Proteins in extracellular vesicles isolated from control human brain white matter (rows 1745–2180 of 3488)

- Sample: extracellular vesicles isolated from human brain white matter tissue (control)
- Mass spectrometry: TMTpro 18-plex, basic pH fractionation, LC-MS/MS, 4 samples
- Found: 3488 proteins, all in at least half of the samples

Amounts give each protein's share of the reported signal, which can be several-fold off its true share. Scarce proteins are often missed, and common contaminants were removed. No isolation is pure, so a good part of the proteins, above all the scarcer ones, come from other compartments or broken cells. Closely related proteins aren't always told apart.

Gene name,Accession,Protein name,Amount (ppm)
PPP2R5E,Q16537,Serine/threonine-protein phosphatase 2A 56 kDa regulatory subunit epsilon isoform,74
LRPPRC,P42704,"Leucine-rich PPR motif-containing protein, mitochondrial",73
DUT,P33316,"Deoxyuridine 5'-triphosphate nucleotidohydrolase, mitochondrial",73
SNX5,Q9Y5X3,Sorting nexin-5,73
PFDN6,O15212,Prefoldin subunit 6,73
PDE2A,E9PEF1,Phosphodiesterase,73
PCDH9,B7ZM79,PCDH9 protein,73
PLG,P00747,Plasminogen,73
FRMD5,B5MC67,FERM domain-containing protein 5,73
PIR,O00625,Pirin,73
ALDH3A2,P51648,Aldehyde dehydrogenase family 3 member A2,73
IGHV3OR16-9,S4R460,Immunoglobulin heavy variable 3/OR16-9 (non-functional),73
TSPO,P30536,Translocator protein,73
DOC2A,Q14183,Double C2-like domain-containing protein alpha,72
BTBD8,Q5XKL5,BTB/POZ domain-containing protein 8,72
VTA1,A0A087WY55,"Chromosome 6 open reading frame 55, isoform CRA_b",72
VPS13A,Q96RL7,Intermembrane lipid transfer protein VPS13A,72
RPS23,P62266,Small ribosomal subunit protein uS12,72
PPT1,A0A286YFF7,Palmitoyl-protein hydrolase 1,72
TUBA8,C9J2C0,Tubulin alpha chain,72
A0A0B4J2A0,A0A0B4J2A0,FGGY_N domain-containing protein,72
TMEM94,Q12767,Transmembrane protein 94,72
API5,Q9BZZ5,Apoptosis inhibitor 5,72
ILVBL,A1L0T0,2-hydroxyacyl-CoA lyase 2,72
SUMO2,P61956,Small ubiquitin-related modifier 2,72
ESAM,Q96AP7,Endothelial cell-selective adhesion molecule,72
SCAMP3,O14828,Secretory carrier-associated membrane protein 3,72
NUDT5,A6NFX8,ADP-sugar pyrophosphatase,72
ABHD14B,Q96IU4,Putative protein-lysine deacylase ABHD14B,72
UROD,A0A1B0GVN9,Uroporphyrinogen decarboxylase,72
TATDN1,Q6P1N9,Deoxyribonuclease TATDN1,72
DNAJC7,K7EIH8,DnaJ homolog subfamily C member 7,72
ITGAL,P20701,Integrin alpha-L,72
CCNY,Q8ND76,Cyclin-Y,72
RUVBL1,Q9Y265,RuvB-like 1,71
GPR158,Q5T848,Metabotropic glycine receptor,71
PRELP,P51888,Prolargin,71
IGKV3-20,P01619,Immunoglobulin kappa variable 3-20,71
MYDGF,Q969H8,Myeloid-derived growth factor,71
WIPF3,A6NGB9,WAS/WASL-interacting protein family member 3,71
MLC1,Q15049,Membrane protein MLC1,71
MTURN,Q8N3F0,Maturin,71
DBT,P11182,"Lipoamide acyltransferase component of branched-chain alpha-keto acid dehydrogenase complex, mitochondrial",71
GAMT,A0A1W2PR36,Guanidinoacetate N-methyltransferase,71
HSD17B8,Q92506,(3R)-3-hydroxyacyl-CoA dehydrogenase,71
CD109,Q6YHK3,CD109 antigen,71
LRPAP1,A0A3B3IRQ7,Alpha-2-macroglobulin receptor-associated protein,71
ABLIM2,F5GYR0,Actin-binding LIM protein 2,71
SH3GL1,Q99961,Endophilin-A2,71
GGA1,Q9UJY5,ADP-ribosylation factor-binding protein GGA1,71
SEMA4D,Q92854,Semaphorin-4D,71
E7ENQ6,E7ENQ6,Complex I-B16.6,71
PKP1,Q13835,Plakophilin-1,71
NEU3,Q9UQ49,Sialidase-3,70
SCG2,P13521,Secretogranin-2,70
CD46,P15529,Membrane cofactor protein,70
LETM1,O95202,Mitochondrial proton/calcium exchanger protein,70
SELPLG,Q14242,P-selectin glycoprotein ligand 1,70
LRRC47,Q8N1G4,Leucine-rich repeat-containing protein 47,70
KIAA1549,Q9HCM3,UPF0606 protein KIAA1549,70
KIF7,Q2M1P5,Kinesin-like protein KIF7,70
NUMBL,A0A0C4DGH3,Numb-like protein,70
EIF4G3,O43432,Eukaryotic translation initiation factor 4 gamma 3,70
PDCD5,K7EQA1,Programmed cell death protein 5,70
PROS1,P07225,Vitamin K-dependent protein S,70
B4GAT1,O43505,"Beta-1,4-glucuronyltransferase 1",70
IGKV1D-33,A0A2Q2TTZ9,Immunoglobulin kappa variable 1-33,70
SCAI,Q8N9R8,Protein SCAI,70
PNPO,J3QQZ9,Pyridoxal 5'-phosphate synthase,70
SELENOW,P63302,Selenoprotein W,69
KYAT1,Q16773,Kynurenine--oxoglutarate transaminase 1,69
HNMT,P50135,Histamine N-methyltransferase,69
FIBP,O43427,Acidic fibroblast growth factor intracellular-binding protein,69
EIF3L,Q9Y262,Eukaryotic translation initiation factor 3 subunit L,69
SPRYD7,Q5W111,SPRY domain-containing protein 7,69
NCKAP1L,P55160,Nck-associated protein 1-like,69
FXYD6,Q9H0Q3,FXYD domain-containing ion transport regulator 6,69
DCTN6,O00399,Dynactin subunit 6,69
ADK,A0A5F9ZH31,Adenosine kinase,69
ITPR1,A0A3F2YNW8,"Inositol 1,4,5-trisphosphate receptor type 1",69
NDUFS5,O43920,NADH dehydrogenase [ubiquinone] iron-sulfur protein 5,69
PON2,A0A0J9YXF2,"Paraoxonase 2, isoform CRA_a",69
WDR20,Q8TBZ3,WD repeat-containing protein 20,69
AZGP1,P25311,Zinc-alpha-2-glycoprotein,69
PMVK,Q15126,Phosphomevalonate kinase,69
PTPRF,P10586,Receptor-type tyrosine-protein phosphatase F,68
GRM5,P41594,Metabotropic glutamate receptor 5,68
STXBP5L,Q9Y2K9,Syntaxin-binding protein 5-like,68
COA6,Q5JTJ3,Cytochrome c oxidase assembly factor 6 homolog,68
WDR48,Q8TAF3,WD repeat-containing protein 48,68
PC,P11498,"Pyruvate carboxylase, mitochondrial",67
ARMT1,Q9H993,Damage-control phosphatase ARMT1,67
IQSEC2,A0A1W2PR28,IQ motif and SEC7 domain-containing protein 2,67
ADCY5,O95622,Adenylate cyclase type 5,67
FRYL,O94915,Protein furry homolog-like,67
UBA3,Q8TBC4,NEDD8-activating enzyme E1 catalytic subunit,67
NUMA1,Q14980,Nuclear mitotic apparatus protein 1,67
ADIRF,Q15847,Adipogenesis regulatory factor,67
NDUFA10,A0A7I2V5B2,"NADH dehydrogenase [ubiquinone] 1 alpha subcomplex subunit 10, mitochondrial",67
C11orf68,Q9H3H3,UPF0696 protein C11orf68,67
SEC24B,O95487,Protein transport protein Sec24B,67
RPS3A,D6RG13,40S ribosomal protein S3a,67
C1QC,P02747,Complement C1q subcomponent subunit C,66
CEND1,Q8N111,Cell cycle exit and neuronal differentiation protein 1,66
THYN1,Q9P016,Thymocyte nuclear protein 1,66
BAG6,A0A024RCR6,BCL2-associated athanogene 6,66
PLIN4,Q96Q06,Perilipin-4,66
TSC22D1,Q15714,TSC22 domain family protein 1,66
SLC24A2,Q9UI40,Sodium/potassium/calcium exchanger 2,66
RAB12,A0A3B3ITT1,Ras-related protein Rab-12,66
ITGA5,P08648,Integrin alpha-5,66
C1QA,X6RLJ0,Complement C1q subcomponent subunit A,65
RPS25,P62851,Small ribosomal subunit protein eS25,65
CBR3,O75828,Carbonyl reductase [NADPH] 3,65
SNTB2,Q13425,Beta-2-syntrophin,65
CPD,O75976,Carboxypeptidase D,65
RPL10A,P62906,Large ribosomal subunit protein uL1,65
HLA-DPB1,P04440,"HLA class II histocompatibility antigen, DP beta 1 chain",65
ACTR3B,Q9P1U1,Actin-related protein 3B,65
BPHL,Q86WA6,Serine hydrolase BPHL,65
NUDT3,O95989,Diphosphoinositol polyphosphate phosphohydrolase 1,65
EMC1,Q8N766,ER membrane protein complex subunit 1,65
DLG2,E9PIW2,Disks large homolog 2,65
ANKFY1,Q9P2R3,Rabankyrin-5,64
MAPK8IP3,A0A669KB35,C-Jun-amino-terminal kinase-interacting protein 3,64
EIF3A,Q14152,Eukaryotic translation initiation factor 3 subunit A,64
GGT7,Q9UJ14,Glutathione hydrolase 7,64
C4BPA,P04003,C4b-binding protein alpha chain,64
VAC14,Q08AM6,Protein VAC14 homolog,64
C1QB,P02746,Complement C1q subcomponent subunit B,64
DYNC1I2,Q13409,Cytoplasmic dynein 1 intermediate chain 2,64
GFUS,Q13630,GDP-L-fucose synthase,64
GP1BB,P13224,Platelet glycoprotein Ib beta chain,64
SNRPE,P62304,Small nuclear ribonucleoprotein E,64
HLA-F,P30511,"HLA class I histocompatibility antigen, alpha chain F",63
MAL2,Q969L2,Protein MAL2,63
FN1,P02751,Fibronectin,63
KLK6,Q92876,Kallikrein-6,63
SCN4B,Q8IWT1,Sodium channel regulatory subunit beta-4,63
ERO1A,Q96HE7,ERO1-like protein alpha,63
CSE1L,P55060,Exportin-2,63
ACTR1B,P42025,Beta-centractin,63
SLC30A1,Q9Y6M5,Proton-coupled zinc antiporter SLC30A1,63
RAB31,Q13636,Ras-related protein Rab-31,63
FNBP1,Q96RU3,Formin-binding protein 1,63
CC2D1B,Q5T0F9,Coiled-coil and C2 domain-containing protein 1B,62
WIPF2,Q8TF74,WAS/WASL-interacting protein family member 2,62
SSB,P05455,Lupus La protein,62
CALCOCO1,Q9P1Z2,Calcium-binding and coiled-coil domain-containing protein 1,62
NUDCD2,Q8WVJ2,NudC domain-containing protein 2,62
RCN1,Q15293,Reticulocalbin-1,62
TINAGL1,Q9GZM7,Tubulointerstitial nephritis antigen-like,62
CHMP6,Q96FZ7,Charged multivesicular body protein 6,62
AFDN,Q5TIG5,Afadin,62
RAD23A,P54725,UV excision repair protein RAD23 homolog A,62
CLCN3,P51790,H(+)/Cl(-) exchange transporter 3,62
ENAH,A0A0U1RRM6,Protein enabled homolog,62
MAP2K4,P45985,Dual specificity mitogen-activated protein kinase kinase 4,62
COX6C,P09669,Cytochrome c oxidase subunit 6C,62
HMBS,F5GY90,Hydroxymethylbilane synthase,62
J3QQQ9,J3QQQ9,KOW domain-containing protein,62
LRIG1,Q96JA1,Leucine-rich repeats and immunoglobulin-like domains protein 1,61
SAA1,P0DJI8,Serum amyloid A-1 protein,61
WDR7,Q9Y4E6,WD repeat-containing protein 7,61
DLG3,Q5JUW8,"Discs, large homolog 3 (Neuroendocrine-dlg, Drosophila), isoform CRA_b",61
NUDT16,Q96DE0,U8 snoRNA-decapping enzyme,61
FAM3C,Q92520,Protein FAM3C,61
ZDHHC5,Q9C0B5,Palmitoyltransferase ZDHHC5,61
CZIB,Q9NWV4,CXXC motif containing zinc binding protein,61
LMAN2,Q12907,Vesicular integral-membrane protein VIP36,61
MPC2,Q5R3B4,Mitochondrial pyruvate carrier,61
FGF1,P05230,Fibroblast growth factor 1,61
PTK2B,Q14289,Protein-tyrosine kinase 2-beta,61
RRAGA,Q7L523,Ras-related GTP-binding protein A,61
TRIM23,P36406,E3 ubiquitin-protein ligase TRIM23,61
OXSR1,O95747,Serine/threonine-protein kinase OSR1,61
SET,Q01105,Protein SET,60
NDUFB4,O95168,NADH dehydrogenase [ubiquinone] 1 beta subcomplex subunit 4,60
SEC24C,G5EA31,Protein transport protein Sec24C,60
RPS6,P62753,Small ribosomal subunit protein eS6,60
STAMBP,O95630,STAM-binding protein,60
DNA2,P51530,DNA replication ATP-dependent helicase/nuclease DNA2,60
MYO1C,O00159,Unconventional myosin-Ic,60
TMEM163,Q8TC26,Transmembrane protein 163,60
FAM171A2,A8MVW0,Protein FAM171A2,60
IDI1,Q13907,Isopentenyl-diphosphate Delta-isomerase 1,60
ARL8B,Q9NVJ2,ADP-ribosylation factor-like protein 8B,60
ELOC,Q15369,Elongin-C,60
PDGFRB,P09619,Platelet-derived growth factor receptor beta,59
SCLY,Q96I15,Selenocysteine lyase,59
RANBP3,Q9H6Z4,Ran-binding protein 3,59
GYG2,A0A1W2PQ75,Glycogenin-2,59
MYLK,Q15746,"Myosin light chain kinase, smooth muscle",59
LIMS1,P48059,LIM and senescent cell antigen-like-containing domain protein 1,59
ADCY8,P40145,Adenylate cyclase type 8,59
SNX4,O95219,Sorting nexin-4,59
EIF3I,A0A7I2V2M3,Eukaryotic translation initiation factor 3 subunit I,59
SCRN3,Q0VDG4,Secernin-3,59
RBX1,P62877,E3 ubiquitin-protein ligase RBX1,59
HSPA12B,Q5JX83,Heat shock 70 kDa protein 12B,59
SLC39A10,Q9ULF5,Zinc transporter ZIP10,58
AGFG1,B8ZZY2,Arf-GAP domain and FG repeat-containing protein 1,58
ART3,Q13508,Ecto-ADP-ribosyltransferase 3,58
C4A,A0A140TA32,C4a anaphylatoxin,58
ACAD8,Q9UKU7,"Isobutyryl-CoA dehydrogenase, mitochondrial",58
RAB34,C9JBG0,"Ras-related protein Rab-34, isoform NARR",58
CDC42BPB,Q9Y5S2,Serine/threonine-protein kinase MRCK beta,58
SIAE,Q9HAT2,Sialate O-acetylesterase,58
FERMT3,Q86UX7,Fermitin family homolog 3,58
TMEM43,Q9BTV4,Transmembrane protein 43,58
RPS14,A0A2R8Y811,40S ribosomal protein S14,58
RPL14,P50914,Large ribosomal subunit protein eL14,58
ANK3,Q12955,Ankyrin-3,58
SEC22B,O75396,Vesicle-trafficking protein SEC22b,57
EPHB2,B1AKC9,Receptor protein-tyrosine kinase,57
BOLA2,Q9H3K6,BolA-like protein 2,57
LZIC,Q8WZA0,Protein LZIC,57
RPL28,H0YKD8,60S ribosomal protein L28,57
MECP2,P51608,Methyl-CpG-binding protein 2,57
FDXR,A0A0A0MT64,"NADPH:adrenodoxin oxidoreductase, mitochondrial",57
PTGES2,A0A7I2V5X6,Prostaglandin E synthase 2,57
TIMM9,Q9Y5J7,Mitochondrial import inner membrane translocase subunit Tim9,57
MRC1,P22897,Macrophage mannose receptor 1,57
HP1BP3,Q5SSJ5,Heterochromatin protein 1-binding protein 3,57
CACNG8,A0A1X7SBR8,Voltage-dependent calcium channel gamma-8 subunit,57
FNTA,P49354,Protein farnesyltransferase/geranylgeranyltransferase type-1 subunit alpha,56
LRRC8A,Q8IWT6,Volume-regulated anion channel subunit LRRC8A,56
EIF4H,A0A7I2V4E4,Eukaryotic translation initiation factor 4H,56
SAMM50,Q9Y512,Sorting and assembly machinery component 50 homolog,56
AK5,Q9Y6K8,Adenylate kinase isoenzyme 5,56
NANS,Q9NR45,N-acetylneuraminate-9-phosphate synthase,56
MCEE,Q96PE7,"Methylmalonyl-CoA epimerase, mitochondrial",56
CD200,U3KQQ2,OX-2 membrane glycoprotein,56
SERPINC1,P01008,Antithrombin-III,56
AASS,F8WAH1,Lysine ketoglutarate reductase,56
SMPD3,Q9NY59,Sphingomyelin phosphodiesterase 3,56
CNTNAP5,Q8WYK1,Contactin-associated protein-like 5,56
PRKAG1,P54619,5'-AMP-activated protein kinase subunit gamma-1,56
GMPR,P36959,GMP reductase 1,56
PSMC4,P43686,26S proteasome regulatory subunit 6B,56
FUS,P35637,RNA-binding protein FUS,55
UBE2I,H3BPC4,SUMO-conjugating enzyme UBC9,55
TAX1BP3,O14907,Tax1-binding protein 3,55
TXNDC5,Q8NBS9,Thioredoxin domain-containing protein 5,55
AFG3L2,Q9Y4W6,Mitochondrial inner membrane m-AAA protease component AFG3L2,55
ATP5MF-PTCD1,G3V325,ATP5MF-PTCD1 readthrough,55
LYPLA1,E5RGR0,Acyl-protein thioesterase 1,55
PANK2,Q9BZ23,"Pantothenate kinase 2, mitochondrial",55
XPO4,Q9C0E2,Exportin-4,55
CAV2,P51636,Caveolin-2,55
HNRNPA3,P51991,Heterogeneous nuclear ribonucleoprotein A3,55
XPOT,O43592,Exportin-T,55
LACTB2,Q53H82,Endoribonuclease LACTB2,55
CAPNS1,P04632,Calpain small subunit 1,55
ABCG2,Q9UNQ0,Broad substrate specificity ATP-binding cassette transporter ABCG2,55
SH3KBP1,Q96B97,SH3 domain-containing kinase-binding protein 1,55
SND1,Q7KZF4,Staphylococcal nuclease domain-containing protein 1,55
RAB13,P51153,Ras-related protein Rab-13,55
PDE6D,O43924,"Retinal rod rhodopsin-sensitive cGMP 3',5'-cyclic phosphodiesterase subunit delta",55
NOVA2,A0A6Q8PFC2,Neuro-oncological ventral antigen 2,55
VPS4A,Q9UN37,Vacuolar protein sorting-associated protein 4A,55
TYMP,P19971,Thymidine phosphorylase,55
MATR3,A8MXP9,Matrin-3,54
KIF21A,Q7Z4S6,Kinesin-like protein KIF21A,54
FAM107B,C9JW51,Protein FAM107B,54
LRRC59,Q96AG4,Leucine-rich repeat-containing protein 59,54
SRP14,P37108,Signal recognition particle 14 kDa protein,54
SGCB,Q16585,Beta-sarcoglycan,54
MEGF8,Q7Z7M0,Multiple epidermal growth factor-like domains protein 8,54
SNRPD2,P62316,Small nuclear ribonucleoprotein Sm D2,54
PDLIM5,Q96HC4,PDZ and LIM domain protein 5,54
STUB1,Q9UNE7,E3 ubiquitin-protein ligase CHIP,54
DKK3,F6SYF8,Dickkopf-related protein 3,54
FAM171B,Q6P995,Protein FAM171B,54
ISOC2,K7ENV7,Isochorismatase domain-containing protein 2,54
CACNB4,H0Y476,Voltage-dependent L-type calcium channel subunit beta-4,54
SRC,P12931,Proto-oncogene tyrosine-protein kinase Src,54
HLA-B,P01889,"HLA class I histocompatibility antigen, B alpha chain",54
RPL17,J3KRX5,60S ribosomal protein L17,54
HEXA,P06865,Beta-hexosaminidase subunit alpha,54
ORM2,P19652,Alpha-1-acid glycoprotein 2,54
SAFB,Q15424,Scaffold attachment factor B1,54
SERBP1,Q8NC51,SERPINE1 mRNA-binding protein 1,54
ARPC1B,O15143,Actin-related protein 2/3 complex subunit 1B,54
RHD,Q02161,Blood group Rh(D) polypeptide,53
CCAR2,Q8N163,Cell cycle and apoptosis regulator protein 2,53
PTBP1,A6NLN1,Polypyrimidine tract-binding protein 1,53
TAPBP,A0A0G2JH37,Tapasin,53
PPP1R2,P41236,Protein phosphatase inhibitor 2,53
PFDN4,Q9NQP4,Prefoldin subunit 4,53
NT5DC1,Q5TFE4,5'-nucleotidase domain-containing protein 1,53
EIF2B1,Q14232,Translation initiation factor eIF2B subunit alpha,53
SCRN2,J3QL71,Secernin-2,53
DAAM1,Q9Y4D1,Disheveled-associated activator of morphogenesis 1,53
PEDS1-UBE2V1,I3L0A0,HCG2044781,53
AKAP5,P24588,A-kinase anchor protein 5,53
EPS15,P42566,Epidermal growth factor receptor substrate 15,53
ECI2,A0A0C4DGA2,"Enoyl-CoA delta isomerase 2, mitochondrial",53
NDUFA2,O43678,NADH dehydrogenase [ubiquinone] 1 alpha subcomplex subunit 2,53
UBTD2,Q8WUN7,Ubiquitin domain-containing protein 2,53
DCUN1D1,Q96GG9,DCN1-like protein 1,53
TARS3,B7ZLP8,Threonyl-tRNA synthetase,53
PTER,Q96BW5,N-acetyltaurine hydrolase,53
RPTOR,Q8N122,Regulatory-associated protein of mTOR,53
PLSCR1,C9J0H3,Phospholipid scramblase,53
GP9,P14770,Platelet glycoprotein IX,53
DENR,O43583,Density-regulated protein,53
BAG3,O95817,BAG family molecular chaperone regulator 3,52
HDHD3,Q9BSH5,Haloacid dehalogenase-like hydrolase domain-containing protein 3,52
NRBP2,Q9NSY0,Nuclear receptor-binding protein 2,52
HSDL1,H3BQI7,Inactive hydroxysteroid dehydrogenase-like protein 1,52
LMF2,Q9BU23,Lipase maturation factor 2,52
B3GAT3,O94766,Galactosylgalactosylxylosylprotein 3-beta-glucuronosyltransferase 3,52
SCRIB,A0A669KB89,Protein scribble homolog,52
ACSL3,O95573,Fatty acid CoA ligase Acsl3,52
SRP72,O76094,Signal recognition particle subunit SRP72,52
MPP1,Q00013,55 kDa erythrocyte membrane protein,52
DPYS,Q14117,Dihydropyrimidinase,52
AIMP1,Q12904,Aminoacyl tRNA synthase complex-interacting multifunctional protein 1,52
EVI2A,P22794,Protein EVI2A,52
COPB1,E9PP73,Coatomer subunit beta,51
NOL3,H3BUN4,Nucleolar protein 3,51
TACC1,E7EVI4,Transforming acidic coiled-coil-containing protein 1,51
IGKV1-5,P01602,Immunoglobulin kappa variable 1-5,51
CLEC14A,Q86T13,C-type lectin domain family 14 member A,51
STAT1,P42224,Signal transducer and activator of transcription 1-alpha/beta,51
KCTD16,Q68DU8,BTB/POZ domain-containing protein KCTD16,51
ARVCF,C9JJX6,Armadillo repeat protein deleted in velo-cardio-facial syndrome,51
ARRDC1,Q5T370,Arrestin domain-containing protein 1,51
ARSA,P15289,Arylsulfatase A,51
TSPAN15,O95858,Tetraspanin-15,51
PRKCD,Q05655,Protein kinase C delta type,51
RPL19,A0A7I2YQG2,60S ribosomal protein L19,51
TMEM192,Q8IY95,Transmembrane protein 192,51
LMAN1,P49257,Protein ERGIC-53,51
ABCA2,A0A087WXK5,ATP-binding cassette sub-family A member 2,50
RPL15,A0A2R8Y738,Ribosomal protein L15,50
BAG2,O95816,BAG family molecular chaperone regulator 2,50
ABHD12,A0A5F9ZHQ8,2-arachidonoylglycerol hydrolase ABHD12,50
SMU1,Q2TAY7,WD40 repeat-containing protein SMU1,50
DNASE1L1,P49184,Deoxyribonuclease-1-like 1,50
CAMK2B,Q13554,Calcium/calmodulin-dependent protein kinase type II subunit beta,50
RBKS,Q9H477,Ribokinase,50
DDX19B,Q9UMR2,ATP-dependent RNA helicase DDX19B,50
PRODH,O43272,"Proline dehydrogenase 1, mitochondrial",50
PAK3,O75914,Serine/threonine-protein kinase PAK 3,50
ARL15,Q9NXU5,ADP-ribosylation factor-like protein 15,50
GSK3A,P49840,Glycogen synthase kinase-3 alpha,50
WASF3,Q9UPY6,Actin-binding protein WASF3,50
ARFIP2,P53365,Arfaptin-2,50
FAM133A,Q8N9E0,Protein FAM133A,50
MBLAC1,A4D2B0,Metallo-beta-lactamase domain-containing protein 1,50
RTN4R,H7C0V4,Reticulon-4 receptor,50
MIX23,C9JQ41,Coiled-coil domain-containing protein 58,50
SEC13,P55735,Protein SEC13 homolog,50
SEZ6L2,A0A087WYL5,Seizure 6-like protein 2,50
RPL31,P62899,Large ribosomal subunit protein eL31,50
CD276,Q5ZPR3,CD276 antigen,50
RMDN3,Q96TC7,Regulator of microtubule dynamics protein 3,49
CSNK2A1,E7EU96,Casein kinase II subunit alpha,49
PLCB3,Q01970,"1-phosphatidylinositol 4,5-bisphosphate phosphodiesterase beta-3",49
GFER,P55789,FAD-linked sulfhydryl oxidase ALR,49
TMEM119,Q4V9L6,Transmembrane protein 119,49
BPGM,P07738,Bisphosphoglycerate mutase,49
IARS1,A0A0A0MSX9,Isoleucyl-tRNA synthetase,49
CNNM2,Q9H8M5,Metal transporter CNNM2,49
GGA3,Q9NZ52,ADP-ribosylation factor-binding protein GGA3,49
GUK1,B1ANH2,Guanylate kinase,49
SAA2-SAA4,A0A096LPE2,SAA2-SAA4 readthrough,49
OGDHL,Q9ULD0,"2-oxoglutarate dehydrogenase-like, mitochondrial",49
TSPAN14,Q8NG11,Tetraspanin-14,49
VAMP1,P23763,Vesicle-associated membrane protein 1,49
EIF3J,O75822,Eukaryotic translation initiation factor 3 subunit J,49
NT5C3B,Q969T7,7-methylguanosine phosphate-specific 5'-nucleotidase,48
DENND1A,Q8TEH3,DENN domain-containing protein 1A,48
LGI3,Q8N145,Leucine-rich repeat LGI family member 3,48
PSMD5,Q16401,26S proteasome non-ATPase regulatory subunit 5,48
TMSB10,P63313,Thymosin beta-10,48
BAX,Q07812,Apoptosis regulator BAX,48
FAS,P25445,Tumor necrosis factor receptor superfamily member 6,48
CSNK1G3,Q9Y6M4,Casein kinase I isoform gamma-3,48
CETN2,P41208,Centrin-2,48
RIMS3,Q9UJD0,Regulating synaptic membrane exocytosis protein 3,48
GUCY1B1,E9PCN2,Guanylate cyclase,48
EVL,Q9UI08,Ena/VASP-like protein,48
CTSH,P09668,Pro-cathepsin H,48
C9,P02748,Complement component C9,48
CMTM5,C9JAI6,CKLF-like MARVEL transmembrane domain-containing protein 5,47
SNX18,Q96RF0,Sorting nexin-18,47
RARS1,P54136,"Arginine--tRNA ligase, cytoplasmic",47
SPECC1,A0A7I2V562,Cytospin-B,47
TMEM263,Q8WUH6,Transmembrane protein 263,47
KARS1,Q15046,Lysine--tRNA ligase,47
AMBP,P02760,Protein AMBP,47
ZNF207,X6R4W8,BUB3-interacting and GLEBS motif-containing protein ZNF207,47
ITM2B,Q9Y287,Integral membrane protein 2B,47
PDCD10,C9J5C3,Programmed cell death protein 10,47
AGPAT5,Q9NUQ2,1-acyl-sn-glycerol-3-phosphate acyltransferase epsilon,47
SPP1,P10451,Osteopontin,47
PPP1R21,Q6ZMI0,Protein phosphatase 1 regulatory subunit 21,46
HSBP1,O75506,Heat shock factor-binding protein 1,46
SLC12A6,A0A6Q8PH21,Solute carrier family 12 member 6,46
ADCY1,Q08828,Adenylate cyclase type 1,46
EXOC1,Q9NV70,Exocyst complex component 1,46
S100A4,P26447,Protein S100-A4,46
SLITRK1,Q96PX8,SLIT and NTRK-like protein 1,46
SERPINH1,E9PJH8,Serpin H1,46
CHMP1B,Q7LBR1,Charged multivesicular body protein 1b,46
ENPEP,Q07075,Glutamyl aminopeptidase,46
UBR4,Q5T4S7,E3 ubiquitin-protein ligase UBR4,46
TAB1,Q15750,TGF-beta-activated kinase 1 and MAP3K7-binding protein 1,46
AGO1,Q9UL18,Protein argonaute-1,46
WDR37,Q9Y2I8,WD repeat-containing protein 37,46
DDX3X,A0A2R8YCW1,RNA helicase,46
SNTB1,Q13884,Beta-1-syntrophin,46
TESC,Q96BS2,Calcineurin B homologous protein 3,45
PLD2,O14939,Phospholipase D2,45
KCNMA1,A0A1W2PNW6,BK channel,45
CRP,P02741,C-reactive protein,45
LIMCH1,Q9UPQ0,LIM and calponin homology domains-containing protein 1,45
MAP2K2,P36507,Dual specificity mitogen-activated protein kinase kinase 2,45
EIF6,P56537,Eukaryotic translation initiation factor 6,45
ATG3,Q9NT62,Ubiquitin-like-conjugating enzyme ATG3,45
ATP8A2,F8W9B3,Phospholipid-transporting ATPase,45
SACM1L,A0A5F9ZHN7,Phosphatidylinositol-3-phosphatase SAC1,45
HBS1L,Q9Y450,HBS1-like protein,45
CYTH2,Q99418,Cytohesin-2,45
TBCE,A0A2R8Y5Q8,Tubulin-folding cofactor E,45
ZYX,Q15942,Zyxin,45
ROGDI,Q9GZN7,Protein rogdi homolog,45
LIN7A,O14910,Protein lin-7 homolog A,45
TUBAL3,A6NHL2,Tubulin alpha chain-like 3,45
EIF3B,P55884,Eukaryotic translation initiation factor 3 subunit B,44
TTC1,Q99614,Tetratricopeptide repeat protein 1,44
RGS17,Q9UGC6,Regulator of G-protein signaling 17,44
PRKCE,Q02156,Protein kinase C epsilon type,44